## Homo sapiens TIPIN TIMELESS-interacting protein

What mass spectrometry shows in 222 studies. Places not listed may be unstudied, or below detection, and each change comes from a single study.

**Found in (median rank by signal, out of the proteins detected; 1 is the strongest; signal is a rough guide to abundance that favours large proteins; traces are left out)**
- K029A cells | #1100 of 6300 (1 study)
- Jurkat cells | #1900 of 7000 (10 studies, middle half 1500 to 3700)
- MAST109 cells | #2400 of 8700 (1 study)
- NCI-H2030 cells | #2400 of 7900 (1 study)
- Mast97 cells | #2600 of 8700 (1 study)
- HaCaT cells (Homo sapiens with Human alphaherpesvirus 1) | #2200 of 5800 (1 study)
- 1BR3-hTERT cells | #2600 of 7400 (1 study)
- T-ALL cells | #2700 of 7500 (1 study)
- SEM cells | #2800 of 8100 (1 study)
- NCI-H1975 cells | #2800 of 7900 (1 study)
- neutrophils | #1600 of 2500 (1 study)
- LPS141 cells | #2900 of 8200 (1 study)
- SK-MEL-147 cells | #2900 of 8000 (1 study)
- OCI cells | #1700 of 2600 (1 study)
- KCNR cells | #3200 of 8700 (1 study)
- SK-MEL-2 cells | #3200 of 8000 (1 study)
- embryoid bodies | #3200 of 7200 (1 study)
- 22Rv1 cells | #2900 of 6000 (3 studies, 1900 to 3900)
- SK-N-BE(2) cells | #3100 of 6600 (2 studies, 2800 to 3400)
- BLM cells | #3400 of 7700 (1 study)
- T cells | #2400 of 3700 (1 study)
- HEK293T cells | #3200 of 6700 (20 studies, middle half 2400 to 4100)
- Flp-In T-REx 293 cells | #3600 of 8300 (1 study)
- BeWo b30 cells | #2500 of 4000 (1 study)
- NALM-6 cells | #3600 of 8100 (1 study)
- A431 cells | #3600 of 8000 (2 studies, 2500 to 4600)
- embryonic stem cells | #3900 of 9300 (2 studies, 3600 to 4200)
- T-REx-293 cells | #3900 of 8900 (1 study)
- NT2 cells | #3200 of 6100 (2 studies, 1100 to 5400)
- SK-N-BE(2)-C cells | #2900 of 4700 (1 study)
- A549 cells (Homo sapiens with Simian adenovirus Y25 with Severe acute respiratory syndrome coronavirus 2) | #3400 of 6400 (1 study)
- OCI-Ly1 cells | #3900 of 7900 (1 study)
- Flp-In 293 cells | #3800 of 7700 (1 study)
- HEK293 cells | #3800 of 7100 (20 studies, middle half 2700 to 4500)
- lymphoma cell lines | #4300 of 9100 (1 study)
- Ramos cells | #3700 of 6800 (1 study)
- OCI-AML2 cells | #3000 of 4400 (1 study)
- K562 cells | #3900 of 7300 (9 studies, middle half 2800 to 5100)
- HT-1080 cells | #4300 of 8900 (1 study)
- PANC-1 cells | #4100 of 8200 (2 studies, 3200 to 5100)
- HaCaT cells | #3800 of 7100 (2 studies, 2100 to 5600)
- induced pluripotent stem cells | #4000 of 7800 (9 studies, middle half 3700 to 4800)
- SK-MEL-239 cells | #3200 of 4700 (1 study)
- MOLT-4 cells | #3500 of 5600 (2 studies, 2800 to 4200)
- SK-N-BE(2) cells (Homo sapiens with Human alphaherpesvirus 3) | #3500 of 5600 (1 study)
- DLD-1 cells | #4500 of 9300 (2 studies, 3600 to 5400)
- HT-29 cells | #4000 of 7100 (2 studies, 3800 to 4300)
- foreskin fibroblasts | #4500 of 9000 (1 study)
- A375 cells | #3900 of 6800 (3 studies, 1400 to 5500)
- UM-UC-3 cells | #3500 of 5200 (1 study)
- HAP1 cells | #4100 of 7100 (7 studies, 3000 to 4500)
- LP-1 cells | #4400 of 8100 (1 study)
- SNU-C5 cells | #4400 of 8000 (1 study)
- RKO cells | #4200 of 7100 (2 studies, 3600 to 4700)
- HCT116 cells | #4400 of 7800 (9 studies, middle half 3500 to 5500)
- U937 cells | #3900 of 6100 (2 studies, 3300 to 4400)
- SNU-C5 cells (Homo sapiens with Escherichia coli) | #4800 of 9100 (1 study)
- HEK293 Flp-In cells | #4600 of 8400 (1 study)
- HL-60 cells | #3800 of 5600 (2 studies, 3700 to 3900)
- SUM159PT cells | #4300 of 7200 (1 study)
- MV4-11 cells | #4700 of 8400 (2 studies, 3200 to 6100)
- OPM-2 cells | #4600 of 8100 (1 study)
- MCF7 and T47D cells | #4400 of 7400 (1 study)
- SH-SY5Y cells | #4900 of 9000 (6 studies, 2900 to 6200)
- EA.hy926 cells | #4600 of 7900 (2 studies, 4300 to 4800)
- A2780 cells | #4500 of 7600 (2 studies, 3900 to 5100)
- MDA-MB-231 cells | #3900 of 5700 (5 studies, 1600 to 5500)
- RS4;11 cells | #3900 of 5800 (1 study)
- SW480 cells | #4500 of 7400 (4 studies, 3800 to 5100)
- glioblastoma cells | #4400 of 7200 (1 study)
- MCF-7 cells | #4600 of 7800 (7 studies, 3000 to 6200)
- SW620 cells | #4500 of 7300 (2 studies, 3700 to 5200)
- A375R cells | #3900 of 5600 (1 study)
- Ewing sarcoma cells | #4500 of 7300 (1 study)
- glioma stem cells | #4900 of 8500 (2 studies, 4700 to 5100)
- COR-L24 cells | #4900 of 8500 (1 study)
- neural progenitor cells | #4600 of 7500 (2 studies, 4100 to 5100)
- NCI-H1568 cells | #4500 of 7200 (1 study)
- HUVEC-CS cells | #4100 of 5900 (1 study)
- MFM223 and MDA-MB-231 cells | #4500 of 6900 (1 study)
- U2OS cells | #4800 of 8000 (3 studies, 4800 to 6900)
- OV81.2 cells | #4600 of 7200 (1 study)
- MEL202 R625G-DEG cells | #4800 of 7900 (1 study)
- QBI-293 cells | #4500 of 7000 (1 study)
- mesenchymal stem cells | #4700 of 7500 (1 study)
- GP2d cells | #4300 of 6200 (1 study)
- KM12C cells | #4600 of 6800 (1 study)
- A549 cells | #5000 of 7900 (7 studies, 2900 to 5100)
- KM12SM cells | #4600 of 6700 (1 study)
- fibroblasts | #5000 of 7500 (2 studies, 5000 to 5100)
- fibroblasts (Homo sapiens with Murine respirovirus) | #5000 of 7300 (1 study)
- LM2 cells | #5100 of 7400 (1 study)
- 293T cells (Homo sapiens with Severe acute respiratory syndrome coronavirus 2) | #5200 of 7600 (1 study)
- 293T cells | #5200 of 7600 (1 study)
- Merkel cell carcinoma xenograft tumor (Homo sapiens with Mus musculus) | #6200 of 11000 (1 study)
- LS1034 cells | #5400 of 7900 (1 study)
- MM.1S cells | #5600 of 8300 (1 study)
- prostate cancer cells | #6000 of 9600 (1 study)
- mobilized peripheral blood CD34+ cells | #5700 of 8300 (1 study)
- 1321N1 cells | #6700 of 11000 (1 study)
- Huh7 cells | #6800 of 10000 (2 studies, 6700 to 6900)
- SK-MEL-28 cells | #7400 of 11000 (1 study)

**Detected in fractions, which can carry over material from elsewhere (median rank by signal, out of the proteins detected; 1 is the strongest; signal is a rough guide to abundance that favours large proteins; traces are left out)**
- IMR-90 cells, soluble fraction | #1700 of 7100 (1 study)

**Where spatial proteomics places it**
- nucleus | NCI-H1568 cells, NCI-H1975 cells, NCI-H2009 cells, NCI-H727 cells

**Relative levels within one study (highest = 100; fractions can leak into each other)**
- haematopoietic and lymphoid cancer cell lines 100, bone cancer cell lines 91, prostate cancer cell lines 67, endometrium cancer cell lines 65, down to thyroid cancer cells 20
- LCC2 cells 100, MCF7 cells 99, HCC1954 cells 77, HCC1937 cells 72, down to SK-BR-3 cells 42
- CAL-51 cells 100, MCF7 cells 92, T47D cells 72, HCC38 cells 65, down to HCC1419 cells 33
- embryoid bodies 100, induced pluripotent stem cells 82, foreskin fibroblasts 18
- HEK293T cells 100, Jurkat cells 93, SK-N-AS cells 39, CAL-33 cells 33
- Jurkat cells 100, NCI-H2030 cells 61, A431 cells 58, K562 cells 48, down to BLM cells 32

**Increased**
- EBV infection (2 days) vs uninfected, in primary B cells isolated from human peripheral blood and cultured: 3.6× (n=3)
- EBV infection (4 days) vs uninfected, in primary B cells isolated from human peripheral blood and cultured: 7.7× (n=3)
- EBV infection (7 days) vs uninfected, in primary B cells isolated from human peripheral blood and cultured: 5.8× (n=3)
- EBV infection (14 days) vs uninfected, in primary B cells isolated from human peripheral blood and cultured: 4× (n=3)
- EBV infection (28 days) vs uninfected, in primary B cells isolated from human peripheral blood and cultured: 3.3× (n=3)
- MG132 vs untreated, in wild type, in cytosolic fraction of human HEK293 cells: 1.6× (n=3)
- MG132 vs DMSO in complete medium, in human HEK293T cells: 1.9× (n=4)
- MG132 vs DMSO in cysteine-free medium, in human HEK293T cells: 1.8× (n=4)
- MG132 (from 2 h after infection) vs no MG132, in vaccinia virus infection at 12 h, in human HFFF-TERT fibroblasts: 2.2× (n=3)
- iPSC 201B7 vs parental dermal fibroblasts, in human induced pluripotent stem cells 201B7 vs human dermal fibroblasts HDF1388 in culture: 6.4× (n=3)
- chronic BRAF-inhibitor resistant vs parental, both DMSO-treated, in human K029A melanoma cells: 1.6× (n=3)
- pitavastatin plus GGPP vs pitavastatin alone, in BRAF-inhibitor resistant cells, in human K029A melanoma cells: 1.4× (n=3)
- squamous cell carcinoma vs adenocarcinoma, in early-stage non-small cell lung cancer tumours: 1.7× (n=32)
- large cell carcinoma vs adenocarcinoma, in early-stage non-small cell lung cancer tumours: 1.4× (n=22)
- large cell neuroendocrine carcinoma vs adenocarcinoma, in early-stage non-small cell lung cancer tumours: 2.7× (n=10)
- H2O2 (60 min) vs untreated, in chromatin fraction of human U2OS cells: 3.3× (n=4)

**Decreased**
- 6 Gy irradiation (48 h) vs untreated, in PBRM1 knockout cells, in human 1BR3-hTERT immortalized fibroblasts: 6.5× (n=2)
- PeS-9 (4 µM, 48 h) vs DMSO vehicle, in human 22Rv1 prostate cancer cells: 2× (n=3)
- vemurafenib (24 h) vs untreated, in human A375 melanoma cells: 1.9× (n=3)
- CR-1-31-B (10 nM, 36 h) vs DMSO, in human A375 melanoma cells: 1.7× (n=4)
- gefitinib (48 h) vs untreated, both with control siRNA, in human A431 epidermoid carcinoma cells: 2× (n=3)
- gefitinib (48 h) vs untreated, both with BCL6 siRNA, in human A431 epidermoid carcinoma cells: 1.6× (n=3)
- PR8 wild-type influenza A virus infection vs mock, in human A549 cells: 1.8× (n=6)
- RTCB knockout vs non-targeting control, both pre-treated with interferon alpha, in human A549 lung adenocarcinoma cells pre-treated with interferon alpha: 1.6× (n=4)
- cisplatin vs dimethylformamide vehicle, in human A549 lung carcinoma cells: 3.6× (n=5)
- tubercidin vs DMSO, SARS-CoV infected, in human A549-ACE2 cells: quantified only in SARS-CoV DMSO (n=4)
- tubercidin vs DMSO, SARS-CoV-2 infected, in human A549-ACE2 cells: quantified only in SARS-CoV-2 DMSO (n=4)
- doxycycline-induced EWSR1-FLI1 knockdown vs untreated, in human CHLA-10 Ewing sarcoma cells with doxycycline-inducible EWSR1-FLI1 shRNA: 1.9× (n=3)
- cortical organoids (IDMA medium) vs undifferentiated iPSCs, in 10-week cortical organoids differentiated from human induced pluripotent stem cells vs human induced pluripotent stem cells (UCLiOO017-A-1 line): quantified only in iPSC (n=3)
- covalent PIN1 inhibitor CL41 vs DMSO, in cultured human cells: 1.5× (n=2)
- covalent PIN1 inhibitor CL71 vs DMSO, in cultured human cells: 1.6× (n=2)
- embryoid body differentiation vs undifferentiated stem cells, in embryoid bodies differentiated from human HS980 embryonic stem cells vs human HS980 embryonic stem cells: 1.6× (n=3)
- YRDC knockdown vs control knockdown, both in high threonine medium, in human GSC456 glioblastoma stem cells: 1.3× (n=4)
- gefitinib-resistant HCC827/GR vs parental HCC827, in human HCC827 lung adenocarcinoma cells: quantified only in HCC827 parental (n=3)
- auxin-induced UPF1 depletion (24 h) vs DMSO, in human HCT116 cells with auxin-inducible degron-tagged UPF1: 1.6× (n=4)
- HA-tagged Orf9b expression vs mock, in TOM70 knockdown cells, in human HEK293 cells grown on galactose medium: quantified only in KD mock (n=4)
- BI03058451 (1 µM, 24 h) vs DMSO, in human HEK293 cells: 1.9× (n=3)
- cycloheximide (100 µg/ml, 24 h) vs DMSO, in human HEK293 cells: 1.9× (n=3)
- CC-885 (1 µM, 24 h) vs DMSO, in human HEK293 cells: 1.8× (n=3)
- hypoxia (1% O2, 1 week) vs normoxia (21% O2), in human HEK293 wild-type cells: 2× (n=3)
- chronic heat stress 39 °C for 4 days vs 37 °C, wild type, in human HEK293T cells: 1.9× (n=3)
- chronic heat stress 39 °C for 1 day vs 37 °C, Hsp90α knockout, in human HEK293T cells: 2.5× (n=3)
- chronic heat stress 39 °C for 4 days vs 37 °C, Hsp90α knockout, in human HEK293T cells: 2.1× (n=3)
- chronic heat stress 39 °C for 1 day vs 37 °C, Hsp90β knockout, in human HEK293T cells: 2.1× (n=3)
- chronic heat stress 39 °C for 4 days vs 37 °C, Hsp90β knockout, in human HEK293T cells: 2.5× (n=3)
- 14 days on 2D polystyrene vs day 0, in CD34-positive hematopoietic stem cells from mobilized peripheral blood of healthy donors, expanded in vitro: 2.2× (n=4)
- 14 days on 3D PDMS scaffolds vs day 0, in CD34-positive hematopoietic stem cells from mobilized peripheral blood of healthy donors, expanded in vitro: 2.6× (n=4)
- venetoclax-azacitidine resistant subline vs parental, in human HL-60 acute myeloid leukemia cells: 1.7× (n=4)
- narciclasine (24 h) vs DMSO, in human HMC3 microglial cells: 2× (n=3)
- elesclomol with CuCl2 vs vehicle (DMSO), in human HT-1080 fibrosarcoma cells: 1.4× (n=3)
- RSL3 vs vehicle (DMSO), in human HT-1080 fibrosarcoma cells: 1.8× (n=3)
- PHD2 and GSTP1 double knockout vs control, in human HT29 colorectal cancer cells: 2.1× (n=3)
- replicative senescent vs proliferative, in NP-40-soluble fraction of human IMR90 lung fibroblasts: 2.1× (n=4)
- replicative senescent vs proliferative, both ATP-supplemented, in NP-40-soluble fraction of human IMR90 lung fibroblasts: 2.8× (n=4)
- DMAG-17 (3 days) vs untreated, in proliferative early-passage human IMR90 lung fibroblasts: 3.1× (n=3)
- serum starvation (0.01% FBS, 1 day) vs complete medium, in proliferative early-passage human IMR90 lung fibroblasts: quantified only in untreated (n=3)
- hydrogen peroxide (2 h, lysed 24 h later) vs untreated, in proliferative early-passage human IMR90 lung fibroblasts: quantified only in untreated (n=3)
- replicative senescent vs proliferative cells, in human IMR90 lung fibroblasts: 1.5× (n=4)
- replicative senescence vs proliferative cells, in human IMR90 lung fibroblasts: 2.8× (n=4)
- replicative senescence vs proliferative, both treated with 8 uM Bortezomib for 4 h, in human IMR90 lung fibroblasts: 1.8× (n=4)
- induced hepatocytes vs iPSCs, both control, in induced hepatocytes differentiated from human iPSCs in culture vs human induced pluripotent stem cells: quantified only in iPSC control (n=5)
- Ngn2-induced neurons (18 days) vs hiPSCs, in human hiPSC-derived Ngn2-induced neurons vs human hiPSCs: quantified only in hiPSC (n=2)
- day 12 vs day 0 of neuronal differentiation, in H9 human embryonic stem cells differentiating into induced neurons by NGN2 induction: 1.5× (n=2)
- day 7 of neuronal induction vs undifferentiated iPSCs, in human iPSC-derived cells carrying doxycycline-inducible NGN2, cultured feeder-free: quantified only in iPSC (n=3)
- day 14 of neuronal induction vs undifferentiated iPSCs, in human iPSC-derived cells carrying doxycycline-inducible NGN2, cultured feeder-free: 6.9× (n=3)
- day 60 vs day 5 of maturation, wild type, in human iPSC-derived cardiomyocytes: 10× (n=3)
- day 17 of differentiation vs day 0, in human induced pluripotent stem cells differentiated into keratinocytes in culture: 8.4× (n=5)
- day 4 of differentiation vs day 0 iPSCs, in human Ff-I01 iPSCs differentiated into hepatocyte-like cells in 2D culture: 3.4× (n=2)
- day 7 of differentiation vs day 0 iPSCs, in human Ff-I01 iPSCs differentiated into hepatocyte-like cells in 2D culture: 3.9× (n=3)
- day 9 of differentiation vs day 0 iPSCs, in human Ff-I01 iPSCs differentiated into hepatocyte-like cells in 2D culture: 5.5× (n=3)
- day 11 of differentiation vs day 0 iPSCs, in human Ff-I01 iPSCs differentiated into hepatocyte-like cells in 2D culture: 8.1× (n=3); this study has 3 more such comparisons
- pitavastatin (24 h) vs DMSO, in BRAF-inhibitor resistant cells, in human K029A melanoma cells: 1.4× (n=3)
- imatinib-resistant ImR vs parental K562, both drug-free, in human K562 chronic myeloid leukemia cells and their imatinib-resistant derivative ImR: 1.8× (n=4)
- 10-fold excess cysteine vs complete medium (24 h), in human K562 cells: 1.9× (n=4)
- triciribine (24 h) vs DMSO (24 h), in human KASUMI-10 acute lymphoblastic leukemia cells: 1.5× (n=4)
- day 15 of differentiation vs day 0, wild type, in human LUHMES cells differentiated towards neurons in culture: quantified only in WT day 0 (n=3)
- TGF-β1 vs untreated, in human LX-2 hepatic stellate cell line lysates: 2× (n=6)
- STARD7 shRNA knockdown vs control shRNA, in human MCF7 breast cancer cells: 1.9× (n=3)
- tamoxifen-resistant (TAMR) vs parental, both serum-starved and unstimulated, in human MCF7 breast cancer cells: 1.7× (n=3)
- long-term estrogen deprivation vs parental regular medium, in human MCF7 breast cancer cells: 1.7× (n=3)
- palbociclib (7 days) vs DMSO, in serum-containing medium, in human MDA-MB-231 breast cancer cells: 2.5× (n=2)
- palbociclib (7 days) vs DMSO, serum-free medium for the last 24 h, in human MDA-MB-231 breast cancer cells: 2× (n=3)
- JPH203 vs untreated, in human MIA PaCa-2 pancreatic cancer cells: 1.4× (n=3)
- palbociclib (24 h) vs DMSO, in human MM.1S multiple myeloma cells: 3.4× (n=2)
- YKL-06-102 (24 h) vs DMSO, in human MM.1S multiple myeloma cells: 3× (n=2)
- E14 (1 µM, 18 h) vs DMSO, in human MM.1S multiple myeloma cells: 2.2× (n=4)
- 100 nM crenolanib vs DMSO control, in human MOLM-14 acute myeloid leukemia cells: 1.9× (n=3)
- crenolanib plus HPI-1 combination vs DMSO control, in human MOLM-14 acute myeloid leukemia cells: 2× (n=3)
- ALKAL2 with lorlatinib vs ALKAL2 alone, 24 h, in human NB1 neuroblastoma cells: 1.5× (n=2)
- IFN-γ (48 h) vs no IFN-γ, both with negative control siRNA, in human NCI-H1944 lung adenocarcinoma cells: 1.4× (n=3)
- IFN-γ (48 h) vs no IFN-γ, both with PTP4A1 siRNA, in human NCI-H1944 lung adenocarcinoma cells: 1.7× (n=3)
- doxycycline-induced CDS2 knockout vs DMSO vehicle, in human OMM2.5 uveal melanoma cells expressing Cas9 with a doxycycline-inducible CDS2 sgRNA: 2.4× (n=3)
- wheldone (1 µM, 24 h) vs DMSO, in human OV231 ovarian cancer cells: 1.5× (n=3)
- RMC-7977 (168 h) vs DMSO, in human PANC-1 pancreatic cancer cells: 2.3× (n=3)
- day 59 duct-like organoids vs day 13 pancreatic progenitors, in pancreatic cells differentiated in vitro from human embryonic stem cell line HUES8: 1.7× (n=3)
- differentiated vs undifferentiated, wild type, in human SH-SY5Y neuroblastoma cells: 1.7× (n=3)
- FT671 vs DMSO, undifferentiated, in human SH-SY5Y neuroblastoma cells: 2.4× (n=3)
- retinoic acid in 10% FBS for 6 days vs undifferentiated, in human SH-SY5Y neuroblastoma cells: 2.2× (n=3)
- retinoic acid then retinoic acid plus TPA in 10% FBS for 6 days vs undifferentiated, in human SH-SY5Y neuroblastoma cells: 4.1× (n=3)
- retinoic acid then retinoic acid plus TPA in 3% FBS for 6 days vs undifferentiated, in human SH-SY5Y neuroblastoma cells: 2.1× (n=3)
- 10-fold excess cysteine vs complete medium (24 h), in human SKBR3 cells: 2.9× (n=3)
- doxycycline-induced EWSR1-FLI1 knockdown vs untreated, in human SK-ES-1 Ewing sarcoma cells with doxycycline-inducible EWSR1-FLI1 shRNA: 1.5× (n=3)
- hypoxia vs normoxia, both at pH 6.4, in human SW1222 colorectal cancer cells: 3.5× (n=3)
- acidic pH 6.4 vs pH 7.4, both in hypoxia, in human SW1222 colorectal cancer cells: 2.3× (n=3)
- Semliki Forest virus infection vs mock, in human THP-1 cells: 4.3× (n=4)
- 2% DMSO vs N2B27 medium without DMSO, in human naive pluripotent stem cells differentiated in 2D culture toward trophectoderm: 2.1×
- Nutlin-3a (24 h) vs DMSO, in parental cells, in human U2OS osteosarcoma cells: 4.1× (n=10)
- Nutlin-3a (24 h) vs DMSO, in RFX7 knock-out cells, in human U2OS osteosarcoma cells: 4× (n=10)
- prostratin vs untreated, in human U937 promonocytic cells: 1.4× (n=3)
- DON vs untreated, in human U937 promonocytic cells: 1.5× (n=3)
- DON plus prostratin vs untreated, in human U937 promonocytic cells: 1.7× (n=3)
- 100 mM ethanol for 48 h vs untreated, in human VL-17A cells (HepG2 derivative overexpressing alcohol dehydrogenase and CYP2E1): 2.2× (n=5)
- TA shRNA knockdown vs no knockdown, both with doxycycline for 9 days, in human WaGa Merkel cell carcinoma cells: quantified only in control (n=3)
- etoposide-resistant WERI-ETOR vs parental WERI-RB1, in human WERI-RB1 retinoblastoma cells: 1.7× (n=5)

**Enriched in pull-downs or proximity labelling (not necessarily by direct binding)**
- StcE E447D pull-down vs unenriched lysate, in StcE E447D mucin pull-downs from human K562 leukemia cell lysate vs human K562 leukemia cell lysate: 8× (n=3)
- PARP1-GFP pull-down vs GFP alone, unirradiated, in anti-GFP pull-downs from human U2OS (FRT) cells expressing GFP-tagged proteins: quantified only in PARP1 (n=4)

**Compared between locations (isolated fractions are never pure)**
- fibroblasts vs iPSCs, in Homo sapiens: 4.6× lower (n=3)
- nuclear fraction vs cytoplasmic fraction, in Homo sapiens HEK293F cells: 4.1× higher (n=4)
- HT-29 cells vs iPSCs, in Homo sapiens: 1.7× lower (n=3)
- PC3 vs 22RV1 cells, both vehicle controls in full medium, in Homo sapiens: 5.2× lower (n=2)

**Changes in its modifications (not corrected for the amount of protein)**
- S220 phosphorylation (Q9BVW5): 10% serum (10 min) vs untreated, in human MIA PaCa-2 cells: 7.6× higher (n=4)
- S220 phosphorylation (Q9BVW5): 10% serum (10 min) vs untreated, in human ML-1 cells: 9.9× higher (n=4)
- S222 phosphorylation (Q9BVW5): 10% serum (10 min) vs untreated, in human BT-474 cells: 2.1× lower (n=4)
- S222 phosphorylation (Q9BVW5): 10% serum (10 min) vs untreated, in human HaCaT cells: 8.6× higher (n=4)
- S222 phosphorylation (Q9BVW5): DYRK1A(WT)-SFB overexpression vs parental, in human RPE-1 retinal pigment epithelial cells: 4× lower (n=4)
- S222 phosphorylation (Q9BVW5): kinase-dead DYRK1A(K188R)-SFB vs wild-type DYRK1A-SFB overexpression, in human RPE-1 retinal pigment epithelial cells: 3.4× higher (n=4)
- T224 phosphorylation (Q9BVW5): 10% serum (10 min) vs untreated, in human HaCaT cells: 4× higher (n=4)
- T244 phosphorylation (Q9BVW5): MRTX1257 (24 h) vs DMSO, in human MIA PaCa-2 pancreatic cancer cells: 1.3× lower (n=4)
- T244 phosphorylation (Q9BVW5): copanlisib (24 h) vs vehicle control (24 h), in human pancreatic ductal adenocarcinoma cells: 1.8× lower (n=3)
- T244 phosphorylation (Q9BVW5): copanlisib plus subasumstat (24 h) vs vehicle control (24 h), in human pancreatic ductal adenocarcinoma cells: 1.5× lower (n=3)
- T244 phosphorylation (Q9BVW5): 1 day vs 0 min of differentiation, in human pluripotent stem cells differentiating into cerebral organoids: 1.3× higher (n=4)
- T244 phosphorylation (Q9BVW5): 10 µM ALGERNON (72 h) vs untreated, in human U251 glioblastoma cells: 1.8× higher (n=4)